Title: Probable transcriptional regulatory protein PA14_51810 (PA14_51810) in Pseudomonas aeruginosa

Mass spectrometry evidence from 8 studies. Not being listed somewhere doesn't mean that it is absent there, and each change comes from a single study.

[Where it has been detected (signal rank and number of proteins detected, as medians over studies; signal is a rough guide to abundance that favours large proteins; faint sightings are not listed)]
cultured cells [rank 740 of 2600 (7 studies, 320 to 1200)]

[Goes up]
Pseudomonas aeruginosa UCBPP-PA14 cells in MOPS minimal medium | nutrient-replete growth vs 48 h nitrogen starvation | 1.5× (n=4)

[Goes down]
Pseudomonas aeruginosa PA14 liquid cultures | 6 h vs 1 h of growth | 1.6× (n=4)